Title: PTGER4 (Prostaglandin E2 receptor EP4 subtype), Homo sapiens

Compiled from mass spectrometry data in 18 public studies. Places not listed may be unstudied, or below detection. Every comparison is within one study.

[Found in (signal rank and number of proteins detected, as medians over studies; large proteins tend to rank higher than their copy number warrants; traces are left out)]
Ewing sarcoma cells: #3800 of 7300 (1 study)
microglia: #5000 of 7200 (1 study)
CD4+ T cells: #5300 of 7700 (1 study)

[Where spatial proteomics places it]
plasma membrane: THP-1 cells

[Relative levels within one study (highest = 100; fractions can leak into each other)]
SEM cells cell surface 100, BEL-1 cells cell surface 88, TOM-1 cells cell surface 64, SUP-B15 cells cell surface 56, down to EBV B lymphoblastoid cells cell surface 4
Kasumi-9 cells 100, MOLT-16 cells 75, P30-OHKUBO cells 65, TMD5 cells 64, down to NALM-6 cells 7

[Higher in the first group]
ITM2B knockdown vs control [migrasomes purified from human 786-O renal carcinoma cells]: 1.7x (n=3)
10 mM FAC vs untreated [human Huh7 hepatoma cells]: 2.1x (n=4)
1 mM FAC with copper vs untreated [human Huh7 hepatoma cells]: 1.6x (n=4)
10 mM FAC with copper vs untreated [human Huh7 hepatoma cells]: 2x (n=4)
passage 0 vs day 17 of differentiation [human induced pluripotent stem cells differentiated into keratinocytes in culture]: quantified only in Passage 0 (n=5)
LPS (6 h) vs unstimulated [human iPSC-derived macrophages (KOLF2 line) differentiated in culture]: 5.7x (n=3)
LPS (24 h) vs unstimulated [human iPSC-derived macrophages (KOLF2 line) differentiated in culture]: 4.2x (n=3)
EZH2 inhibitor vs DMSO [human OCI-Ly18 diffuse large B cell lymphoma cells]: quantified only in EZH2 inhibitor (n=4)
DOT1L inhibitor plus EZH2 inhibitor vs DMSO [human OCI-Ly18 diffuse large B cell lymphoma cells]: quantified only in Combination (n=4)
vvDD-IL2 vaccinia virus infection vs mock [human PANC-1 pancreatic carcinoma cells]: 1.3x (n=4)
heat-inactivated MVA (12 h) vs mock-infected (12 h) [PMA-differentiated human THP-1 macrophages]: 1.7x (n=2)

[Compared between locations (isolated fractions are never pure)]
nucleus vs cytosol, resting cells [Homo sapiens CD4+ T cells]: 2.6x higher (n=3)
membrane/organelle fraction vs cytosol, resting cells [Homo sapiens CD4+ T cells]: 2.4x higher (n=3)
100,000 g pellet vs 10,000 g pellet [extracellular vesicles from conditioned medium of human Jurkat cells]: 2.5x higher (n=3)

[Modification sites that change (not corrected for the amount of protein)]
S245 phosphorylation (P35408): CRP-XL (10 µg/ml, 5 min) vs resting [washed blood platelets from healthy adult volunteers]: 1.7x lower (n=5)
S245 phosphorylation (P35408): vvDD-IL2 vaccinia virus infection vs mock [human PANC-1 pancreatic carcinoma cells]: 1.4x higher (n=4)
S245 phosphorylation (P35408): SCF (8 min) vs untreated [human skin-derived mast cells cultured from skin]: 2.9x lower (n=3)
S245 phosphorylation (P35408): SCF (8 min) vs untreated [human skin-derived mast cells cultured from foreskin tissue]: 2.9x lower (n=3)
T221 and/or S222 and/or T225 phosphorylation (P35408): long-term estrogen-deprived (LTED) vs parental, both serum-starved and unstimulated [human MCF7 breast cancer cells]: 3.2x higher (n=3)